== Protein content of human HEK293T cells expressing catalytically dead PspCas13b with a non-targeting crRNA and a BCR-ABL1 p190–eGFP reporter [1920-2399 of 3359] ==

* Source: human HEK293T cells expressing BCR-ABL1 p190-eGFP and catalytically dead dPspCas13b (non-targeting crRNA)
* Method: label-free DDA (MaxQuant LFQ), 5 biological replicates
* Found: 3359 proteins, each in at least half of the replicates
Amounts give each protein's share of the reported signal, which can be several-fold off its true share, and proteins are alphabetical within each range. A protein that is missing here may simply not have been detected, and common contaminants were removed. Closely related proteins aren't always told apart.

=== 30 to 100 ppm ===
* Aladin (AAAS)
* Alanyl-tRNA editing protein Aarsd1 (AARSD1)
* Iron-sulfur clusters transporter ABCB7, mitochondrial (ABCB7)
* 3-ketoacyl-CoA thiolase, mitochondrial (ACAA2)
* Very long-chain specific acyl-CoA dehydrogenase, mitochondrial (ACADVL)
* Acyl-coenzyme A thioesterase 1 (ACOT1/ACOT2)
* Long-chain-fatty-acid--CoA ligase 4 (ACSL4)
* Gamma-adducin (ADD3)
* Mitochondrial inner membrane m-AAA protease component AFG3L2 (AFG3L2)
* Arf-GAP domain and FG repeat-containing protein 1 (AGFG1)
* Protein ELYS (AHCTF1)
* Neuroblast differentiation-associated protein AHNAK (AHNAK)
* RAC-beta serine/threonine-protein kinase (AKT2)
* Aldehyde dehydrogenase family 3 member A2 (ALDH3A2)
* Methylmalonate-semialdehyde/malonate-semialdehyde dehydrogenase [acylating], mitochondrial (ALDH6A1)
* Dolichyl-phosphate beta-glucosyltransferase (ALG5)
* RNA demethylase ALKBH5 (ALKBH5)
* Anaphase-promoting complex subunit 5 (ANAPC5)
* Anaphase-promoting complex subunit 7 (ANAPC7)
* Ankyrin-3 (ANK3)
* Annexin A4 (ANXA4)
* AP-2 complex subunit beta (AP2B1)
* MICOS complex subunit MIC26 (APOO)
* DCC-interacting protein 13-alpha (APPL1)
* RNA helicase aquarius (AQR)
* ADP-ribosylation factor 6 (ARF6)
* ADP-ribosylation factor GTPase-activating protein 2 (ARFGAP2)
* Arfaptin-2 (ARFIP2)
* Arginase-2, mitochondrial (ARG2)
* ADP-ribosylation factor-like protein 2 (ARL2)
* ADP-ribosylation factor-like protein 8A (ARL8A)
* Armadillo repeat-containing protein 1 (ARMC1)
* Armadillo repeat-containing protein 6 (ARMC6)
* Activating signal cointegrator 1 complex subunit 3 (ASCC3)
* Histone chaperone ASF1B (ASF1B)
* Probable bifunctional dTTP/UTP pyrophosphatase/methyltransferase protein (ASMTL)
* Aspartyl/asparaginyl beta-hydroxylase (ASPH)
* ATPase family AAA domain-containing protein 3B (ATAD3B)
* V-type proton ATPase subunit S1 (ATP6AP1)
* V-type proton ATPase subunit E 1 (ATP6V1E1)
* ATP synthase mitochondrial F1 complex assembly factor 1 (ATPAF1)
* Ataxin-2 (ATXN2)
* BRISC and BRCA1-A complex member 2 (BABAM2)
* BPTF-associated chromatin complex component 1 (BACC1)
* Bromodomain adjacent to zinc finger domain protein 1A (BAZ1A)
* Branched-chain-amino-acid aminotransferase, mitochondrial (BCAT2)
* Branched-chain alpha-ketoacid dehydrogenase kinase (BCKDK)
* Serine hydrolase BPHL (BPHL)
* Bromodomain-containing protein 4 (BRD4)
* Protein BUD31 homolog (BUD31)
* Uncharacterized protein C11orf98 (C11orf98)
* Caldesmon (CALD1)
* Calcium/calmodulin-dependent protein kinase type II subunit delta (CAMK2D)
* Probable cysteine--tRNA ligase, mitochondrial (CARS2)
* Catalase (CAT)
* Core-binding factor subunit beta (CBFB)
* Coiled-coil domain-containing protein 43 (CCDC43)
* G2/mitotic-specific cyclin-B1 (CCNB1)
* CD2 antigen cytoplasmic tail-binding protein 2 (CD2BP2)
* Cell division cycle protein 27 homolog (CDC27)
* Pre-mRNA-processing factor 17 (CDC40)
* Parafibromin (CDC73)
* Cyclin-dependent kinase 11B (CDK11B/CDK11A)
* Cyclin-dependent kinase 7 (CDK7)
* CUGBP Elav-like family member 1 (CELF1)
* Cilia- and flagella-associated protein 20 (CFAP20)
* CGG triplet repeat-binding protein 1 (CGGBP1)
* Glutathione-specific gamma-glutamylcyclotransferase 2 (CHAC2)
* Chromatin assembly factor 1 subunit B (CHAF1B)
* Chromosome alignment-maintaining phosphoprotein 1 (CHAMP1)
* Chromodomain-helicase-DNA-binding protein 1 (CHD1)
* Chromodomain-helicase-DNA-binding protein 1-like (CHD1L)
* Probable cytosolic iron-sulfur protein assembly protein CIAO1 (CIAO1)
* Protein CIP2A (CIP2A)
* ATP-dependent clpX-like chaperone, mitochondrial (CLPX)
* Clathrin light chain A (CLTA)
* N-acylneuraminate cytidylyltransferase (CMAS)
* Cap-specific mRNA (nucleoside-2'-O-)-methyltransferase 1 (CMTR1)
* CCR4-NOT transcription complex subunit 1 (CNOT1)
* CCR4-NOT transcription complex subunit 9 (CNOT9)
* Protein canopy homolog 3 (CNPY3)
* Coilin (COIL)
* COP9 signalosome complex subunit 7a (COPS7A)
* Atypical kinase COQ8A, mitochondrial (COQ8A)
* Cleavage and polyadenylation specificity factor subunit 1 (CPSF1)
* Cleavage and polyadenylation specificity factor subunit 3 (CPSF3)
* Adapter molecule crk (CRK)
* Cartilage-associated protein (CRTAP)
* Cysteine and glycine-rich protein 2 (CSRP2)
* Transcriptional repressor CTCF (CTCF)
* Dipeptidyl peptidase 1 (CTSC)
* Cullin-4A (CUL4A)
* Spliceosome-associated protein CWC15 homolog (CWC15)
* CWF19-like protein 1 (CWF19L1)
* Drebrin-like protein (DBNL)
* Lariat debranching enzyme (DBR1)
* DDB1- and CUL4-associated factor 13 (DCAF13)
* DDB1- and CUL4-associated factor 16 (DCAF16)
* DDB1- and CUL4-associated factor 7 (DCAF7)
* mRNA-decapping enzyme 1A (DCP1A)
* m7GpppX diphosphatase (DCPS)
* Dynactin subunit 4 (DCTN4)
* Probable ATP-dependent RNA helicase DDX23 (DDX23)
* ATP-dependent RNA helicase DDX24 (DDX24)
* Probable ATP-dependent RNA helicase DDX52 (DDX52)
* Dehydrogenase/reductase SDR family member 7 (DHRS7)
* ATP-dependent DNA/RNA helicase DHX36 (DHX36)
* Probable ATP-dependent RNA helicase DHX37 (DHX37)
* DnaJ homolog subfamily B member 6 (DNAJB6)
* DnaJ homolog subfamily C member 10 (DNAJC10)
* DnaJ homolog subfamily C member 2 (DNAJC2)
* Dedicator of cytokinesis protein 7 (DOCK7)
* Protein Dr1 (DR1)
* Developmentally-regulated GTP-binding protein 2 (DRG2)
* Dual specificity protein phosphatase 9 (DUSP9)
* Transmembrane 9 superfamily member (E9PSI1)
* Enoyl-CoA delta isomerase 2 (ECI2)
* Selenocysteine-specific elongation factor (EEFSEC)
* Translation initiation factor eIF2B subunit beta (EIF2B2)
* Translation initiation factor eIF2B subunit delta (EIF2B4)
* Eukaryotic translation initiation factor 2D (EIF2D)
* Very long chain fatty acid elongase 5 (ELOVL5)
* Elongator complex protein 2 (ELP2)
* ER membrane protein complex subunit 2 (EMC2)
* ER membrane protein complex subunit 3 (EMC3)
* ER membrane protein complex subunit 8 (EMC8)
* Gamma-enolase (ENO2)
* Alpha-endosulfine (ENSA)
* General transcription and DNA repair factor IIH helicase subunit XPD (ERCC2)
* ERI1 exoribonuclease 3 (ERI3)
* Exosome complex component CSL4 (EXOSC1)
* Exosome complex component RRP43 (EXOSC8)
* Oxaloacetate tautomerase FAHD2A, mitochondrial (FAHD2A/FAHD2B)
* Fas apoptotic inhibitory molecule 1 (FAIM)
* Constitutive coactivator of PPAR-gamma-like protein 1 (FAM120A)
* Protein FAM136A (FAM136A)
* Fanconi anemia group I protein (FANCI)
* F-box only protein 22 (FBXO22)
* Squalene synthase (FDFT1)
* Fermitin family homolog 2 (FERMT2)
* FAD synthase (FLAD1)
* Protein flightless-1 homolog (FLII)
* Filamin-C (FLNC)
* Flotillin-1 (FLOT1)
* Flotillin-2 (FLOT2)
* Forkhead box protein K1 (FOXK1)
* Ferritin heavy chain (FTH1)
* Transcriptional repressor p66-alpha (GATAD2A)
* Transcriptional repressor p66-beta (GATAD2B)
* 1,4-alpha-glucan-branching enzyme (GBE1)
* Gem-associated protein 2 (GEMIN2)
* GDP-L-fucose synthase (GFUS)
* GRB10-interacting GYF protein 2 (GIGYF2)
* DNA replication complex GINS protein PSF3 (GINS3)
* DNA replication complex GINS protein SLD5 (GINS4)
* Beta-galactosidase (GLB1)
* Glomulin (GLMN)
* GDP-mannose 4,6 dehydratase (GMDS)
* Guanine nucleotide-binding protein-like 1 (GNL1)
* Dihydroxyacetone phosphate acyltransferase (GNPAT)
* Golgin subfamily B member 1 (GOLGB1)
* Vesicle transport protein GOT1B (GOLT1B)
* G patch domain-containing protein 4 (GPATCH4)
* Phospholipid hydroperoxide glutathione peroxidase GPX4 (GPX4)
* Glycogen synthase kinase-3 beta (GSK3B)
* Gelsolin (GSN)
* Transcription initiation factor IIB (GTF2B)
* General transcription factor 3C polypeptide 2 (GTF3C2)
* General transcription factor 3C polypeptide 3 (GTF3C3)
* General transcription factor 3C polypeptide 4 (GTF3C4)
* Guanylate kinase (GUK1)
* Holocytochrome c-type synthase (HCCS)
* 5'-deoxynucleotidase HDDC2 (HDDC2)
* Haloacid dehalogenase-like hydrolase domain-containing protein 2 (HDHD2)
* HEAT repeat-containing protein 3 (HEATR3)
* 3-hydroxyisobutyryl-CoA hydrolase, mitochondrial (HIBCH)
* Helicase-like transcription factor (HLTF)
* High mobility group protein 20A (HMG20A)
* High mobility group protein HMGI-C (HMGA2)
* Heterogeneous nuclear ribonucleoprotein L-like (HNRNPLL)
* Heat shock 70 kDa protein 14 (HSPA14)
* 10 kDa heat shock protein, mitochondrial (HSPE1-MOB4)
* Huntingtin-interacting protein K (HYPK)
* Iron-sulfur cluster assembly factor IBA57, mitochondrial (IBA57)
* Intraflagellar transport protein 25 homolog (IFT25)
* Cation-independent mannose-6-phosphate receptor (IGF2R)
* Inhibitor of nuclear factor kappa-B kinase-interacting protein (IKBIP)
* Scaffold protein ILK (ILK)
* 2-hydroxyacyl-CoA lyase 2 (ILVBL)
* U3 small nucleolar ribonucleoprotein protein IMP4 (IMP4)
* Inosine-5'-monophosphate dehydrogenase 1 (IMPDH1)
* Interferon regulatory factor 2-binding protein 2 (IRF2BP2)
* Interferon regulatory factor 3 (IRF3)
* Isochorismatase domain-containing protein 2 (ISOC2)
* IST1 homolog (IST1)
* Integrin beta-1 (ITGB1)
* Bifunctional arginine demethylase and lysyl-hydroxylase JMJD6 (JMJD6)
* Jupiter microtubule associated homolog 1 (JPT1)
* Histone acetyltransferase KAT7 (KAT7)
* Lysine-specific demethylase 3B (KDM3B)
* Alpha-ketoglutarate dehydrogenase component 4 (KGD4)
* L-2-hydroxyglutarate dehydrogenase, mitochondrial (L2HGDH)
* Endoribonuclease LACTB2 (LACTB2)
* La-related protein 4 (LARP4)
* La-related protein 4B (LARP4B)
* Protein lin-28 homolog B (LIN28B)
* Protein LLP homolog (LLPH)
* Lysophosphatidylcholine acyltransferase 1 (LPCAT1)
* Leucine-rich repeat-containing protein 41 (LRRC41)
* Leucine-rich repeat flightless-interacting protein 1 (LRRFIP1)
* Lanosterol synthase (LSS)
* Protein LTV1 homolog (LTV1)
* Lysophospholipase-like protein 1 (LYPLAL1)
* Complex III assembly factor LYRM7 (LYRM7)
* Cation-dependent mannose-6-phosphate receptor (M6PR)
* Dolichyl-diphosphooligosaccharide--protein glycosyltransferase subunit MAGT1 (MAGT1)
* Microtubule-associated protein 1B (MAP1B)
* Dual specificity mitogen-activated protein kinase kinase 4 (MAP2K4)
* Mitogen-activated protein kinase 14 (MAPK14)
* Methyl-CpG-binding domain protein 3 (MBD3)
* Muscleblind-like protein 1 (MBNL1)
* N(6)-adenosine-methyltransferase catalytic subunit METTL3 (METTL3)
* rRNA N(6)-adenosine-methyltransferase METTL5 (METTL5)
* Mitochondrial genome maintenance exonuclease 1 (MGME1)
* E3 ubiquitin-protein ligase Midline-1 (MID1)
* Protein Mis18-alpha (MIS18A)
* Corrinoid adenosyltransferase MMAB (MMAB)
* Multiple myeloma tumor-associated protein 2 (MMTAG2)
* Helicase MOV-10 (MOV10)
* Mannose-P-dolichol utilization defect 1 protein (MPDU1)
* DNA-3-methyladenine glycosylase (MPG)
* M-phase phosphoprotein 8 (MPHOSPH8)
* Large ribosomal subunit protein uL10m (MRPL10)
* Large ribosomal subunit protein uL13m (MRPL13)
* Large ribosomal subunit protein uL14m (MRPL14)
* Large ribosomal subunit protein uL16m (MRPL16)
* Large ribosomal subunit protein bL19m (MRPL19)
* Large ribosomal subunit protein bL21m (MRPL21)
* Large ribosomal subunit protein uL23m (MRPL23)
* Large ribosomal subunit protein uL24m (MRPL24)
* Large ribosomal subunit protein mL38 (MRPL38)
* Large ribosomal subunit protein mL40 (MRPL40)
* Large ribosomal subunit protein mL43 (MRPL43)
* Large ribosomal subunit protein mL44 (MRPL44)
* Large ribosomal subunit protein mL45 (MRPL45)
* Large ribosomal subunit protein mL46 (MRPL46)
* Large ribosomal subunit protein uL29m (MRPL47)
* Large ribosomal subunit protein mL55 (MRPL55)
* Large ribosomal subunit protein bL9m (MRPL9)
* Small ribosomal subunit protein uS10m (MRPS10)
* Small ribosomal subunit protein uS11m (MRPS11)
* Small ribosomal subunit protein mS40 (MRPS18B)
* Small ribosomal subunit protein mS25 (MRPS25)
* Small ribosomal subunit protein mS26 (MRPS26)
* Large ribosomal subunit protein mL65 (MRPS30)
* Methylsterol monooxygenase 1 (MSMO1)
* Myotrophin (MTPN)
* Unconventional myosin-Ib (MYO1B)
* Unconventional myosin-VI (MYO6)
* N-alpha-acetyltransferase 25, NatB auxiliary subunit (NAA25)
* Asparaginyl-tRNA synthetase (NARS2)
* Nucleoporin NDC1 (NDC1)
* Protein NDRG3 (NDRG3)
* NADH dehydrogenase [ubiquinone] 1 alpha subcomplex subunit 11 (NDUFA11)
* NADH dehydrogenase [ubiquinone] 1 alpha subcomplex subunit 2 (NDUFA2)
* NADH dehydrogenase [ubiquinone] 1 alpha subcomplex assembly factor 2 (NDUFAF2)
* NADH dehydrogenase [ubiquinone] 1 beta subcomplex subunit 5, mitochondrial (NDUFB5)
* NADH dehydrogenase [ubiquinone] 1 beta subcomplex subunit 7 (NDUFB7)
* NADH dehydrogenase [ubiquinone] 1 subunit C2 (NDUFC2/NDUFC2-KCTD14)
* NADH dehydrogenase [ubiquinone] iron-sulfur protein 6, mitochondrial (NDUFS6)
* Serine/threonine-protein kinase Nek9 (NEK9)
* Negative elongation factor B (NELFB)
* Na(+)/H(+) exchange regulatory cofactor NHE-RF1 (NHERF1)
* NIF3-like protein 1 (NIF3L1)
* Protein NipSnap homolog 3A (NIPSNAP3A)
* U3 small nucleolar RNA-associated protein NOL7 (NOL7)
* H/ACA ribonucleoprotein complex subunit 3 (NOP10)
* Nucleolar protein 9 (NOP9)
* Nitric oxide synthase-interacting protein (NOSIP)
* Nuclear protein localization protein 4 homolog (NPLOC4)
* Nuclear receptor-binding protein (NRBP1)
* Nardilysin (NRDC)
* Nucleobindin-2 (NUCB2)
* NudC domain-containing protein 2 (NUDCD2)
* Diphosphoinositol polyphosphate phosphohydrolase 3-beta (NUDT11/NUDT10)
* Tudor-interacting repair regulator protein (NUDT16L1)
* Acyl-coenzyme A diphosphatase NUDT19 (NUDT19)
* FMR1-interacting protein NUFIP2 (NUFIP2)
* Nuclear pore complex protein Nup107 (NUP107)
* Nuclear pore complex protein Nup153 (NUP153)
* Nucleoporin NUP35 (NUP35)
* Nuclear pore complex protein Nup50 (NUP50)
* Nucleoporin p58/p45 (NUP58)
* Nuclear pore glycoprotein p62 (NUP62)
* Nuclear pore complex protein Nup88 (NUP88)
* Nuclear valosin-containing protein-like (NVL)
* UDP-N-acetylglucosamine--peptide N-acetylglucosaminyltransferase 110 kDa subunit (OGT)
* Dynamin-like GTPase OPA1, mitochondrial (OPA1)
* Origin recognition complex subunit 3 (ORC3)
* Origin recognition complex subunit 4 (ORC4)
* tRNA N6-adenosine threonylcarbamoyltransferase (OSGEP)
* RNA polymerase II-associated factor 1 homolog (PAF1)
* p21-activated protein kinase-interacting protein 1 (PAK1IP1)
* Protein PALS2 (PALS2)
* Bifunctional 3'-phosphoadenosine 5'-phosphosulfate synthase 1 (PAPSS1)
* Protein PBDC1 (PBDC1)
* Phosphoenolpyruvate carboxykinase [GTP], mitochondrial (PCK2)
* Pericentriolar material 1 protein (PCM1)
* Prenylcysteine oxidase 1 (PCYOX1)
* Choline-phosphate cytidylyltransferase A (PCYT1A)
* Phosducin-like protein 3 (PDCL3)
* Pyruvate dehydrogenase protein X component, mitochondrial (PDHX)
* PDZ and LIM domain protein 5 (PDLIM5)
* Sister chromatid cohesion protein PDS5 homolog A (PDS5A)
* Chronophin (PDXP)
* Peflin (PEF1)
* ATP-dependent 6-phosphofructokinase, platelet type (PFKP)
* 6-phosphogluconolactonase (PGLS)
* PIH1 domain-containing protein 1 (PIH1D1)
* Pirin (PIR)
* PITH domain-containing protein 1 (PITHD1)
* 1-phosphatidylinositol 4,5-bisphosphate phosphodiesterase gamma-1 (PLCG1)
* Procollagen-lysine,2-oxoglutarate 5-dioxygenase 1 (PLOD1)
* Procollagen-lysine,2-oxoglutarate 5-dioxygenase 2 (PLOD2)
* Pyridoxal phosphate homeostasis protein (PLPBP)
* Plastin-1 (PLS1)
* DNA polymerase delta subunit 2 (POLD2)
* DNA-directed RNA polymerases I and III subunit RPAC2 (POLR1D)
* Ribonucleases P/MRP protein subunit POP1 (POP1)
* Peptidyl-prolyl cis-trans isomerase-like 3 (PPIL3)
* Serine/threonine-protein phosphatase 2A 65 kDa regulatory subunit A beta isoform (PPP2R1B)
* Serine/threonine-protein phosphatase 4 regulatory subunit 2 (PPP4R2)
* Serine/threonine-protein phosphatase 4 regulatory subunit 3A (PPP4R3A)
* Serine/threonine-protein phosphatase 6 regulatory subunit 3 (PPP6R3)
* Proline-rich protein PRCC (PRCC)
* Lysosomal Pro-X carboxypeptidase (PRCP)
* Prolyl endopeptidase-like (PREPL)
* DNA primase small subunit (PRIM1)
* DNA primase large subunit (PRIM2)
* Protein kinase C iota type (PRKCI)
* Pre-mRNA-splicing factor 38A (PRPF38A)
* Pre-mRNA-splicing factor 38B (PRPF38B)
* Protein PRRC1 (PRRC1)
* Protein PRRC2C (PRRC2C)
* Peroxiredoxin-like 2A (PRXL2A)
* Prostaglandin E synthase 2 (PTGES2)
* Tyrosine-protein phosphatase non-receptor type 1 (PTPN1)
* Tyrosine-protein phosphatase non-receptor type 23 (PTPN23)
* Pumilio homolog 1 (PUM1)
* Pseudouridylate synthase 1 homolog (PUS1)
* Pseudouridylate synthase 7 homolog (PUS7)
* Pyrroline-5-carboxylate reductase 3 (PYCR3)
* Partner of Y14 and mago (PYM1)
* Queuosine 5'-phosphate N-glycosylase/hydrolase (QNG1)
* Ras-related protein Rab-35 (RAB35)
* Ras-related protein Rab-3D (RAB3D)
* Rab3 GTPase-activating protein catalytic subunit (RAB3GAP1)
* Ras-related protein Rab-4A (RAB4A)
* Rab GTPase-activating protein 1-like (RABGAP1L)
* Geranylgeranyl transferase type-2 subunit alpha (RABGGTA)
* Double-strand-break repair protein rad21 homolog (RAD21)
* DNA repair protein RAD50 (RAD50)
* Ran-binding protein 9 (RANBP9)
* Ras-related protein Rap-2c (RAP2C/RAP2A)
* Retinoblastoma-binding protein 5 (RBBP5)
* Splicing factor 45 (RBM17)
* Pre-mRNA-splicing factor RBM22 (RBM22)
* RNA-binding protein 34 (RBM34)
* RNA 3'-terminal phosphate cyclase-like protein (RCL1)
* Retinol dehydrogenase 14 (RDH14)
* Riboflavin kinase (RFK)
* Regulator of G-protein signaling 10 (RGS10)
* Chaperone Ric-8A (RIC8A)
* Ribonuclease H2 subunit A (RNASEH2A)
* Ribonuclease H2 subunit B (RNASEH2B)
* RNA polymerase II-associated protein 3 (RPAP3)
* Ribose-5-phosphate isomerase (RPIA)
* Ribosomal protein uL24-like (RPL26L1)
* Ribonuclease P protein subunit p30 (RPP30)
* U4/U6.U5 tri-snRNP-associated protein 1 (SART1)
* Protein scribble homolog (SCRIB)
* Protein SDA1 homolog (SDAD1)
* Protein transport protein Sec61 subunit gamma (SEC61G)
* Translocation protein SEC62 (SEC62)
* Septin-6 (SEPTIN6)
* Septin-8 (SEPTIN8)
* Serine hydroxymethyltransferase, cytosolic (SHMT1)
* Sedoheptulokinase (SHPK)
* Electrogenic aspartate/glutamate antiporter SLC25A12, mitochondrial (SLC25A12)
* Mitochondrial glutamate carrier 1 (SLC25A22)
* Mitochondrial adenyl nucleotide antiporter SLC25A24 (SLC25A24)
* Choline transporter-like protein 1 (SLC44A1)
* STE20-like serine/threonine-protein kinase (SLK)
* SWI/SNF-related matrix-associated actin-dependent regulator of chromatin subfamily A containing DEAD/H box 1 (SMARCAD1)
* SWI/SNF-related matrix-associated actin-dependent regulator of chromatin subfamily B member 1 (SMARCB1)
* SWI/SNF-related matrix-associated actin-dependent regulator of chromatin subfamily D member 1 (SMARCD1)
* SWI/SNF-related matrix-associated actin-dependent regulator of chromatin subfamily E member 1 (SMARCE1)
* Structural maintenance of chromosomes protein 6 (SMC6)
* Survival of motor neuron-related-splicing factor 30 (SMNDC1)
* Histone-lysine N-methyltransferase SMYD3 (SMYD3)
* Synaptosomal-associated protein 29 (SNAP29)
* Spartin (SPART)
* RNA polymerase II subunit A C-terminal domain phosphatase SSU72 (SSU72)
* Signal transducer and activator of transcription 1-alpha/beta (STAT1)
* Stromal interaction molecule 1 (STIM1)
* Striatin (STRN)
* Striatin-3 (STRN3)
* SURP and G-patch domain-containing protein 2 (SUGP2)
* Inactive C-alpha-formylglycine-generating enzyme 2 (SUMF2)
* Transcription elongation factor SPT6 (SUPT6H)
* ATP-dependent RNA helicase SUPV3L1, mitochondrial (SUPV3L1)
* Synaptogyrin-2 (SYNGR2)
* Synaptophysin-like protein 1 (SYPL1)
* TBC1 domain family member 15 (TBC1D15)
* Tubulin-specific chaperone D (TBCD)
* F-box-like/WD repeat-containing protein TBL1XR1 (TBL1XR1)
* Transducin beta-like protein 2 (TBL2)
* Telomere length regulation protein TEL2 homolog (TELO2)
* Testis-expressed protein 10 (TEX10)
* Dimethyladenosine transferase 1, mitochondrial (TFB1M)
* Alpha-globin transcription factor CP2 (TFCP2)
* Tuftelin-interacting protein 11 (TFIP11)
* THO complex subunit 6 (THOC6)
* tRNA (guanine(6)-N(2))-methyltransferase THUMP3 (THUMPD3)
* Thymocyte nuclear protein 1 (THYN1)
* Protein timeless homolog (TIMELESS)
* Triokinase/FMN cyclase (TKFC)
* Transducin-like enhancer protein 4 (TLE4)
* Transmembrane 9 superfamily member 4 (TM9SF4)
* Transmembrane protein 11, mitochondrial (TMEM11)
* Transmembrane protein 214 (TMEM214)
* Tropomodulin-3 (TMOD3)
* Toll-interacting protein (TOLLIP)
* EKC/KEOPS complex subunit TP53RK (TP53RK)
* Targeting protein for Xklp2 (TPX2)
* Trafficking protein particle complex subunit 3 (TRAPPC3)
* E3 ubiquitin-protein ligase TRIP12 (TRIP12)
* Thyroid receptor-interacting protein 6 (TRIP6)
* Telomerase RNA component interacting RNase (TRIR)
* Tumor susceptibility gene 101 protein (TSG101)
* Translocator protein (TSPO)
* Tubulin beta-3 chain (TUBB3)
* Ubiquitin-conjugating enzyme E2 A (UBE2A)
* Ubiquitin conjugation factor E4 B (UBE4B)
* Ubiquilin-2 (UBQLN2)
* Ubiquitin recognition factor in ER-associated degradation protein 1 (UFD1)
* E3 UFM1-protein ligase 1 (UFL1)
* UDP-glucose 6-dehydrogenase (UGDH)
* UTP--glucose-1-phosphate uridylyltransferase (UGP2)
* Uracil-DNA glycosylase (UNG)
* Regulator of nonsense transcripts 3B (UPF3B)
* Ubiquinol-cytochrome c reductase complex assembly factor 1 (UQCC1)
* Ubiquitin carboxyl-terminal hydrolase 22 (USP22)
* Ubiquitin carboxyl-terminal hydrolase 39 (USP39)
* Ubiquitin carboxyl-terminal hydrolase 9X (USP9X)
* Probable U3 small nucleolar RNA-associated protein 11 (UTP11)
* U3 small nucleolar RNA-associated protein 25 homolog (UTP25)
* Something about silencing protein 10 (UTP3)
* Vesicle-associated membrane protein 7 (VAMP7)
* Vacuolar protein sorting-associated protein 4B (VPS4B)
* Vacuolar protein sorting-associated protein 52 homolog (VPS52)
* WD repeat-containing protein 26 (WDR26)
* tRNA (guanine-N(7)-)-methyltransferase non-catalytic subunit WDR4 (WDR4)
* tRNA (34-2'-O)-methyltransferase regulator WDR6 (WDR6)
* Xaa-Pro aminopeptidase 3 (XPNPEP3)
* DNA repair protein XRCC1 (XRCC1)
* YEATS domain-containing protein 2 (YEATS2)
* ATP-dependent zinc metalloprotease YME1L1 (YME1L1)
* Ubiquitin thioesterase OTU1 (YOD1)
* Threonylcarbamoyl-AMP synthase (YRDC)
* Zinc finger CCCH domain-containing protein 14 (ZC3H14)
* Zinc finger CCCH-type antiviral protein 1-like (ZC3HAV1L)
* CAAX prenyl protease 1 homolog (ZMPSTE24)
* Zinc finger protein 24 (ZNF24)
* Zinc finger protein 346 (ZNF346)
* Zinc finger protein 512 (ZNF512)
* Zinc finger protein 768 (ZNF768)
* Zinc finger protein ZPR1 (ZPR1)
* Centromere/kinetochore protein zw10 homolog (ZW10)
* Zyxin (ZYX)